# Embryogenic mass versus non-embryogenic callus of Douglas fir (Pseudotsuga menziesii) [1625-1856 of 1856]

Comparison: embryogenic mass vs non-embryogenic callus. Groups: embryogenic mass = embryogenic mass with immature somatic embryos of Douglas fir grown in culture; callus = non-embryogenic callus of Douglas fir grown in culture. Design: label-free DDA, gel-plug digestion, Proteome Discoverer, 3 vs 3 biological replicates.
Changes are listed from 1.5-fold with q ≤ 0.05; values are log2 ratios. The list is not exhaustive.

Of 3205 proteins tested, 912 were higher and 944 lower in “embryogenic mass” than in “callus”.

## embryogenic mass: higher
protein TOC75-3, chloroplastic-like (PSME_00019784-RA): +0.8, 3/3 agree; sucrose nonfermenting 4-like protein isoform X2 (PSME_00035642-RA): +0.8, 3/3 agree; granule-bound starch synthase 1, chloroplastic/amyloplastic-like isoform X3 (PSME_00042228-RA): +0.8, 3/3 agree; purple acid phosphatase 23 (PSME_00006819-RA): +0.8, 3/3 agree; 60S ribosomal protein L38 (PSME_00035421-RA): +0.8, 3/3 agree; RNA polymerase II degradation factor 1-like isoform X3 (PSME_00002451-RA): +0.8, 3/3 agree; E3 ubiquitin-protein ligase UPL2 (PSME_00024428-RA): +0.8, 3/3 agree; alpha-1,4-glucan-protein synthase (PSME_00046007-RA): +0.8, 3/3 agree; proliferating cell nuclear antigen (PSME_00025838-RA): +0.8, 3/3 agree; PSME_00000788-RA: +0.8, 3/3 agree; aldehyde dehydrogenase family 2 member C4 (PSME_00008299-RA): +0.8, 3/3 agree; ATP-dependent zinc metalloprotease FTSH 5, mitochondrial (PSME_00035382-RA): +0.8, 3/3 agree; actin-7-like isoform X1 (PSME_00051304-RA): +0.8, 3/3 agree; Coatomer subunit delta (PSME_00013626-RA): +0.8, 3/3 agree; 60S ribosomal protein L11-1-like (PSME_00000339-RA): +0.8, 3/3 agree; Calcium-binding EF-hand family protein (PSME_00029229-RA): +0.8, 3/3 agree.
17.1 kDa class II heat shock protein-like (PSME_00008030-RA): +0.8, 3/3 agree; eukaryotic translation initiation factor 5A-2-like (PSME_00042951-RA): +0.8, 3/3 agree; acetyl-CoA carboxylase 1-like (PSME_00009653-RA): +0.8, 3/3 agree; Hematological and neurological expressed 1-like protein (PSME_00000876-RA): +0.8, 3/3 agree; high mobility group B protein 1-like (PSME_00001780-RA): +0.8, 3/3 agree; PSME_00023768-RA: +0.8, 3/3 agree; eukaryotic translation initiation factor 5A-3 (PSME_00001771-RA): +0.7, 3/3 agree; mitotic checkpoint protein BUB3.1 (PSME_00000474-RA): +0.7, 3/3 agree; probable xyloglucan endotransglucosylase/hydrolase protein B (PSME_00019699-RA): +0.7, 3/3 agree; eukaryotic translation initiation factor isoform 4G-1-like (PSME_00036632-RA): +0.7, 3/3 agree; aminopeptidase M1 (PSME_00004437-RA): +0.7, 3/3 agree; grpE protein homolog, mitochondrial-like isoform X2 (PSME_00044581-RA): +0.7, 3/3 agree; threonine synthase, chloroplastic-like (PSME_00053438-RA): +0.7, 3/3 agree; acyl-CoA-binding domain-containing protein 4-like isoform X2 (PSME_00009588-RA): +0.7, 3/3 agree; pyruvate dehydrogenase E1 component subunit beta (PSME_00021242-RA): +0.7, 3/3 agree; carbamoyl-phosphate synthase large chain, chloroplastic-like (PSME_00000764-RA): +0.7, 3/3 agree.
translocon-associated protein subunit alpha-like (PSME_00037505-RA): +0.7, 3/3 agree; Multimeric translocon complex in the outer envelope membrane 132 (PSME_00026748-RA): +0.7, 3/3 agree; ran-binding protein 1 homolog b (PSME_00016703-RA): +0.7, 3/3 agree; proliferation-associated protein 2G4 isoform X1 (PSME_00025749-RA): +0.7, 3/3 agree; DEAD-box ATP-dependent RNA helicase 24-like (PSME_00046222-RA): +0.7, 3/3 agree; 60S ribosomal protein L30-like (PSME_00026808-RA): +0.7, 3/3 agree; presequence protease 1, chloroplastic/mitochondrial (PSME_00007932-RA): +0.7, 3/3 agree; 4-coumarate--CoA ligase 2 (PSME_00015568-RA): +0.7, 3/3 agree; universal stress protein A-like protein (PSME_00016764-RA): +0.7, 3/3 agree; elongation factor 1-alpha, putative (PSME_00049447-RA): +0.7, 3/3 agree; signal recognition particle 54 kDa protein 2-like (PSME_00001539-RA): +0.7, 3/3 agree; ABC transporter F family member 3 (PSME_00003973-RA): +0.7, 3/3 agree; transmembrane emp24 domain-containing protein p24delta3 (PSME_00027005-RA): +0.7, 3/3 agree; Adenosine kinase 2 (PSME_00004950-RA): +0.7, 3/3 agree; ADP,ATP carrier protein 3, mitochondrial (PSME_00005680-RA): +0.7, 3/3 agree; PSME_00056457-RA: +0.7, 3/3 agree.
pyruvate kinase isozyme A, chloroplastic (PSME_00026942-RA): +0.7, 3/3 agree; Rab2/RabB-family small GTPase (PSME_00001833-RA): +0.7, 3/3 agree; E3 ubiquitin-protein ligase UPL3-like (PSME_00002631-RA): +0.7, 3/3 agree; nucleosome assembly protein 1 (PSME_00030803-RA): +0.7, 3/3 agree; DEAD-box ATP-dependent RNA helicase 2 (PSME_00034714-RA): +0.7, 3/3 agree; DNA-directed RNA polymerases II, IV and V subunit 3 (PSME_00048815-RA): +0.7, 3/3 agree; not_annotated (PSME_00047154-RA): +0.7, 3/3 agree; GTP-binding nuclear protein Ran-A1 (PSME_00037655-RA): +0.7, 3/3 agree; heat shock cognate 70 kDa protein 2 (PSME_00051003-RA): +0.7, 3/3 agree; Nucleic acid-binding, OB-fold-like protein (PSME_00053816-RA): +0.7, 3/3 agree; wall-associated receptor kinase-like 10 (PSME_00050554-RA): +0.7, 3/3 agree; KH domain-containing protein At4g18375 (PSME_00018575-RA): +0.7, 3/3 agree; nucleolin (PSME_00035988-RA): +0.7, 3/3 agree; heat shock protein 90-1 (PSME_00005303-RA): +0.7, 3/3 agree; vacuolar protein sorting-associated protein 4B (PSME_00005563-RA): +0.7, 3/3 agree; eukaryotic translation initiation factor 1A (PSME_00029160-RA): +0.7, 3/3 agree.
double-stranded RNA-binding protein 1-like (PSME_00027085-RA): +0.7, 3/3 agree; la-related protein 6B isoform X2 (PSME_00018126-RA): +0.7, 3/3 agree; branchpoint-bridging protein-like (PSME_00017506-RA): +0.7, 3/3 agree; polyadenylate-binding protein RBP47B' isoform X2 (PSME_00014444-RA): +0.7, 3/3 agree; polyadenylate-binding protein RBP47 isoform X2 (PSME_00006933-RA): +0.7, 3/3 agree; probable ATP synthase 24 kDa subunit, mitochondrial (PSME_00035461-RA): +0.7, 3/3 agree; dolichyl-diphosphooligosaccharide--protein glycosyltransferase subunit 2, partial (PSME_00008159-RA): +0.7, 3/3 agree; acyl-CoA-binding domain-containing protein 4-like isoform X3 (PSME_00017914-RA): +0.7, 3/3 agree; pleckstrin homology domain-containing family A member 8-like (PSME_00011074-RA): +0.6, 3/3 agree; GDSL esterase/lipase At4g01130-like (PSME_00014533-RA): +0.6, 3/3 agree; 37S ribosomal protein S9, mitochondrial (PSME_00037499-RA): +0.6, 3/3 agree; DNA damage-binding protein 1 (PSME_00002123-RA): +0.6, 3/3 agree; glutaredoxin (PSME_00047616-RA): +0.6, 3/3 agree; elongation factor TuB, chloroplastic (PSME_00008602-RA): +0.6, 3/3 agree; mitochondrial uncoupling protein 1-like (PSME_00042388-RA): +0.6, 3/3 agree; mitochondrial import receptor subunit TOM20-like (PSME_00052990-RA): +0.6, 3/3 agree.
60S ribosomal protein L8, putative (PSME_00025506-RA): +0.6, 3/3 agree; Fatty acid biosynthesis 1 isoform 1 (PSME_00011872-RA): +0.6, 3/3 agree; Coatomer subunit delta (PSME_00007365-RA): +0.6, 3/3 agree; uninformative (PSME_00007098-RA): +0.6, 3/3 agree; clathrin heavy chain 1-like (PSME_00001090-RA): +0.6, 3/3 agree; sucrase-related family protein (PSME_00020557-RA): +0.6, 3/3 agree; AAA-type ATPase family protein (PSME_00006163-RA): +0.6, 3/3 agree; SUN domain-containing protein 3 isoform X1 (PSME_00011426-RA): +0.6, 3/3 agree; serine/threonine-protein phosphatase 5 (PSME_00014571-RA): +0.6, 3/3 agree; alanine--tRNA ligase (PSME_00034768-RA): +0.6, 3/3 agree; WEB family protein At5g55860 (PSME_00032340-RA): +0.6, 3/3 agree; NADH dehydrogenase (PSME_00001652-RA): +0.6, 3/3 agree; syntaxin-52 (PSME_00042446-RA): +0.6, 3/3 agree; probable Xaa-Pro aminopeptidase P isoform X2 (PSME_00006154-RA): +0.6, 3/3 agree; DNA-directed RNA polymerases II and V subunit 8A-like (PSME_00036384-RA): +0.6, 3/3 agree; poly(rC)-binding protein 1-like (PSME_00029619-RA): +0.6, 3/3 agree.
small nuclear ribonucleoprotein E isoform X1 (PSME_00033648-RA): +0.6, 3/3 agree; L-type lectin-domain containing receptor kinase IV.4-like (PSME_00033524-RA): +0.6, 3/3 agree.

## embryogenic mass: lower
ferredoxin-dependent glutamate synthase, chloroplastic isoform X1 (PSME_00004228-RA): -0.9, 3/3 agree; heat shock protein 83-like (PSME_00002089-RA): -0.9, 3/3 agree; ATP-dependent Clp protease proteolytic subunit-related protein 3, chloroplastic (PSME_00020790-RA): -0.9, 3/3 agree; 10 kDa chaperonin-like (PSME_00026715-RA): -0.9, 3/3 agree; amidophosphoribosyltransferase, chloroplastic-like (PSME_00009858-RA): -0.9, 3/3 agree; peroxisomal primary amine oxidase (PSME_00027585-RA): -0.9, 3/3 agree; pentatricopeptide repeat-containing protein At1g26460, mitochondrial (PSME_00018420-RA): -0.9, 3/3 agree; glycine cleavage system H protein 2, mitochondrial (PSME_00000547-RA): -0.9, 3/3 agree; superoxide dismutase (PSME_00009233-RA): -0.9, 3/3 agree; probable glucan endo-1,3-beta-glucosidase A6 (PSME_00031932-RA): -0.9, 3/3 agree; rab proteins geranylgeranyltransferase component A 1 isoform X2 (PSME_00032161-RA): -0.9, 3/3 agree; chaperonin CPN60-2, mitochondrial (PSME_00011075-RA): -0.9, 3/3 agree; transketolase, chloroplastic (PSME_00042167-RA): -0.9, 3/3 agree; nudix hydrolase 19, chloroplastic (PSME_00006060-RA): -0.9, 3/3 agree; NEDD8-activating enzyme E1 regulatory subunit-like (PSME_00030975-RA): -0.9, 3/3 agree.
26S protease regulatory subunit 7 (PSME_00001948-RA): -0.9, 3/3 agree; annexin D1-like (PSME_00014493-RA): -0.9, 3/3 agree; UPF0587 protein C1orf123 (PSME_00000982-RA): -0.9, 3/3 agree; sucrose synthase 2 (PSME_00001164-RA): -0.9, 3/3 agree; BAG family molecular chaperone regulator 7-like (PSME_00037936-RA): -0.9, 3/3 agree; pyruvate kinase, cytosolic isozyme-like (PSME_00019437-RA): -0.9, 3/3 agree; methylthioribose kinase (PSME_00006299-RA): -0.9, 3/3 agree; UTP--glucose-1-phosphate uridylyltransferase-like (PSME_00002058-RA): -0.9, 3/3 agree; peptide methionine sulfoxide reductase A1-like (PSME_00004775-RA): -0.9, 3/3 agree; NADH dehydrogenase (PSME_00033236-RA): -0.9, 3/3 agree; D-3-phosphoglycerate dehydrogenase 1, chloroplastic (PSME_00022324-RA): -0.9, 3/3 agree; phosphoserine aminotransferase 2, chloroplastic-like, partial (PSME_00053194-RA): -0.8, 3/3 agree; peroxisomal fatty acid beta-oxidation multifunctional protein AIM1-like (PSME_00011120-RA): -0.8, 3/3 agree; acyl-CoA-binding domain-containing protein 4-like isoform X2 (PSME_00017913-RA): -0.8, 3/3 agree; Phosphatase yidA, putative (PSME_00048684-RA): -0.8, 3/3 agree.
bifunctional UDP-glucose 4-epimerase and UDP-xylose 4-epimerase 1 isoform X2 (PSME_00005262-RA): -0.8, 3/3 agree; acetylornithine deacetylase-like (PSME_00002466-RA): -0.8, 3/3 agree; protein MSP1-like (PSME_00002806-RA): -0.8, 3/3 agree; grpE protein homolog, mitochondrial (PSME_00043730-RA): -0.8, 3/3 agree; PSME_00039708-RA: -0.8, 3/3 agree; bifunctional purine biosynthesis protein, putative (PSME_00026916-RA): -0.8, 3/3 agree; acetyl-CoA acetyltransferase, cytosolic 1 (PSME_00026950-RA): -0.8, 3/3 agree; peroxisomal (S)-2-hydroxy-acid oxidase GLO1-like (PSME_00018735-RA): -0.8, 2/2 agree; enolase 1, chloroplastic (PSME_00015805-RA): -0.8, 3/3 agree; probable 1-deoxy-D-xylulose-5-phosphate synthase 2, chloroplastic (PSME_00009546-RA): -0.8, 3/3 agree; 5-oxoprolinase (PSME_00040980-RA): -0.8, 3/3 agree; NADP-dependent isocitrate dehydrogenase (PSME_00016911-RA): -0.8, 3/3 agree; aquaporin PIP1-3-like (PSME_00020438-RA): -0.8, 3/3 agree; phosphoribosylaminoimidazole carboxylase, chloroplastic (PSME_00019029-RA): -0.8, 3/3 agree; peptidase, putative (PSME_00007937-RA): -0.8, 3/3 agree.
AAA-type ATPase family protein (PSME_00027658-RA): -0.8, 3/3 agree; tropinone reductase homolog At1g07440-like isoform X1 (PSME_00010083-RA): -0.8, 3/3 agree; L-arabinokinase (PSME_00043898-RA): -0.8, 3/3 agree; quinone oxidoreductase PIG3 (PSME_00031568-RA): -0.8, 3/3 agree; Uncharacterized protein isoform 3 (PSME_00012821-RA): -0.8, 3/3 agree; MICOS complex subunit Mic10 (PSME_00006540-RA): -0.8, 3/3 agree; 2,3-bisphosphoglycerate-independent phosphoglycerate mutase (PSME_00023023-RA): -0.8, 3/3 agree; haloacid dehalogenase-like hydrolase (PSME_00011674-RA): -0.8, 3/3 agree; lysM domain-containing GPI-anchored protein 2-like (PSME_00005380-RA): -0.8, 3/3 agree; L-galactono-1,4-lactone dehydrogenase, mitochondrial (PSME_00025477-RA): -0.8, 3/3 agree; glutathione reductase, cytosolic (PSME_00006320-RA): -0.8, 3/3 agree; mannosylglycoprotein endo-beta-mannosidase-like (PSME_00024130-RA): -0.8, 3/3 agree; aldo-keto reductase family 4 member C9 (PSME_00027142-RA): -0.8, 3/3 agree; probable histone H2A.3-like isoform 1 (PSME_00050693-RA): -0.8, 3/3 agree; clavaminate synthase-like protein At3g21360 (PSME_00033802-RA): -0.8, 3/3 agree.
protein notum homolog isoform X1 (PSME_00001895-RA): -0.8, 3/3 agree; 4-hydroxy-tetrahydrodipicolinate reductase 2, chloroplastic (PSME_00004113-RA): -0.8, 3/3 agree; quinone oxidoreductase-like protein 2 homolog (PSME_00022761-RA): -0.8, 3/3 agree; adenylosuccinate synthetase, chloroplastic-like (PSME_00001540-RA): -0.8, 3/3 agree; dihydrolipoyllysine-residue acetyltransferase component 2 of pyruvate dehydrogenase complex, mitochondrial-like isoform X2 (PSME_00017936-RA): -0.8, 3/3 agree; proteasome subunit beta type-3 (PSME_00039822-RA): -0.8, 3/3 agree; probable 3-hydroxyacyl-CoA dehydrogenase F54C8.1 (PSME_00010325-RA): -0.8, 3/3 agree; 3-dehydroquinate synthase, chloroplastic (PSME_00027809-RA): -0.7, 3/3 agree; PSME_00024073-RA: -0.7, 3/3 agree; pyruvate dehydrogenase E1 component subunit alpha, mitochondrial-like (PSME_00016811-RA): -0.7, 3/3 agree; protein phosphatase 2A catalytic subunit (PSME_00008961-RA): -0.7, 3/3 agree; probable protein phosphatase 2C 55 (PSME_00023453-RA): -0.7, 3/3 agree; probable protein phosphatase 2C 76 (PSME_00003477-RA): -0.7, 3/3 agree; Uncharacterized protein isoform 2 (PSME_00044818-RA): -0.7, 3/3 agree; Xyloglucan endotransglucosylase/hydrolase protein A precursor, putative (PSME_00048577-RA): -0.7, 3/3 agree.
proteasome subunit beta type-4-like (PSME_00042136-RA): -0.7, 3/3 agree; glutathione peroxidase, putative (PSME_00005640-RA): -0.7, 3/3 agree; Mitochondrial ATP synthase subunit G protein (PSME_00032043-RA): -0.7, 3/3 agree; probable aldo-keto reductase 1-like (PSME_00017170-RA): -0.7, 3/3 agree; acid phosphatase, putative (PSME_00020297-RA): -0.7, 3/3 agree; Periplasmic beta-glucosidase (PSME_00029794-RA): -0.7, 3/3 agree; PSME_00003829-RA: -0.7, 3/3 agree; ATP-dependent Clp protease proteolytic subunit 5, chloroplastic-like isoform X1 (PSME_00027296-RA): -0.7, 3/3 agree; thioredoxin O1, mitochondrial-like isoform X1 (PSME_00014878-RA): -0.7, 3/3 agree; Neutral/alkaline non-lysosomal ceramidase isoform 2 (PSME_00020361-RA): -0.7, 3/3 agree; sulfite reductase (PSME_00016191-RA): -0.7, 3/3 agree; alcohol dehydrogenase class-3 (PSME_00000452-RA): -0.7, 3/3 agree; ATP synthase F1 subunit 1 (mitochondrion) (PSME_00040849-RA): -0.7, 3/3 agree; 26S proteasome non-ATPase regulatory subunit 7 homolog A (PSME_00011536-RA): -0.7, 3/3 agree; L-arabinokinase (PSME_00015277-RA): -0.7, 3/3 agree.
U1 small nuclear ribonucleoprotein A-like (PSME_00013135-RA): -0.7, 3/3 agree; hexokinase (PSME_00027039-RA): -0.7, 3/3 agree; malonyl-CoA-acyl carrier protein transacylase, mitochondrial (PSME_00007787-RA): -0.7, 3/3 agree; patellin-3-like (PSME_00011261-RA): -0.7, 3/3 agree; protein SSUH2 homolog isoform X1 (PSME_00003779-RA): -0.7, 3/3 agree; pumilio homolog 2-like (PSME_00007228-RA): -0.7, 3/3 agree; hexokinase-2-like (PSME_00015601-RA): -0.7, 3/3 agree; mitochondrial acidic protein MAM33-like (PSME_00001805-RA): -0.7, 3/3 agree; Diphosphomevalonate decarboxylase (PSME_00006168-RA): -0.7, 3/3 agree; monothiol glutaredoxin-S17 (PSME_00051101-RA): -0.7, 3/3 agree; nitrilase-like protein 2 (PSME_00044181-RA): -0.7, 3/3 agree; diphosphomevalonate decarboxylase-like (PSME_00038984-RA): -0.7, 3/3 agree; eukaryotic translation initiation factor 3 subunit B (PSME_00017784-RA): -0.7, 3/3 agree; proteasome subunit alpha (PSME_00015352-RA): -0.7, 3/3 agree; LOW QUALITY PROTEIN: aconitate hydratase, cytoplasmic (PSME_00019345-RA): -0.7, 3/3 agree.
gamma carbonic anhydrase 1, mitochondrial-like (PSME_00005367-RA): -0.7, 3/3 agree; tyrosine--tRNA ligase, cytoplasmic isoform X2 (PSME_00036015-RA): -0.7, 3/3 agree; ribulose 1,5-bisphosphate carboxylase/oxygenase large subunit (PSME_00018769-RA): -0.7, 3/3 agree; cinnamoyl-CoA reductase 1 (PSME_00031733-RA): -0.7, 3/3 agree; serine/threonine-protein phosphatase PP1 isoform X1 (PSME_00034584-RA): -0.6, 3/3 agree; protein FAM188A (PSME_00041582-RA): -0.6, 3/3 agree; villin-3 (PSME_00000168-RA): -0.6, 3/3 agree; vacuolar protein sorting-associated protein 35B (PSME_00005378-RA): -0.6, 3/3 agree; stomatin-like protein 2, mitochondrial (PSME_00011337-RA): -0.6, 3/3 agree; mitochondrial phosphate carrier protein 3, mitochondrial (PSME_00021389-RA): -0.6, 3/3 agree; serine hydroxymethyltransferase, mitochondrial (PSME_00005953-RA): -0.6, 3/3 agree; extensin-2 isoform X1 (PSME_00027010-RA): -0.6, 2/2 agree; uridine 5'-monophosphate synthase (PSME_00027950-RA): -0.6, 3/3 agree; Acyl-activating enzyme 7 (PSME_00047097-RA): -0.6, 3/3 agree; isocitrate dehydrogenase (PSME_00014829-RA): -0.6, 3/3 agree.
Plant basic secretory protein (BSP) family protein (PSME_00018460-RA): -0.6, 3/3 agree; FAM10 family protein At4g22670 (PSME_00016282-RA): -0.6, 3/3 agree; ATPase family AAA domain-containing protein 3-like (PSME_00002432-RA): -0.6, 3/3 agree; polyadenylation and cleavage factor homolog 4 (PSME_00017126-RA): -0.6, 3/3 agree; isocitrate dehydrogenase (PSME_00014828-RA): -0.6, 3/3 agree; proline-rich receptor-like protein kinase PERK15 (PSME_00024393-RA): -0.6, 3/3 agree; monodehydroascorbate reductase, chloroplastic isoform X1 (PSME_00019246-RA): -0.6, 3/3 agree; Proteasome subunit beta type-6 (PSME_00000728-RA): -0.6, 3/3 agree; serine/threonine-protein phosphatase 2A 65 kDa regulatory subunit A beta isoform (PSME_00001918-RA): -0.6, 3/3 agree; aspartate aminotransferase, mitochondrial (PSME_00002345-RA): -0.6, 3/3 agree; phytochrome-associated serine/threonine-protein phosphatase (PSME_00028437-RA): -0.6, 3/3 agree; glycine--tRNA ligase 1, mitochondrial-like (PSME_00041914-RA): -0.6, 3/3 agree; citrate synthase, glyoxysomal (PSME_00005866-RA): -0.6, 3/3 agree; PSME_00039570-RA: -0.6, 3/3 agree.